samp-1 Transmembrane protein 201 homolog in Caenorhabditis elegans

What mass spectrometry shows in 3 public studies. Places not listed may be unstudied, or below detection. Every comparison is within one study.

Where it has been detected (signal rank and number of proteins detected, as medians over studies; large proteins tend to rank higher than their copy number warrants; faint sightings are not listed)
* young adult: no. 3300 of 5400 (1 study)
* whole animal: no. 3800 of 6000 (1 study)

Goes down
* insoluble protein aggregates from Caenorhabditis elegans | day 6 vs day 0, wild type | quantified only in wt D0 (n=3)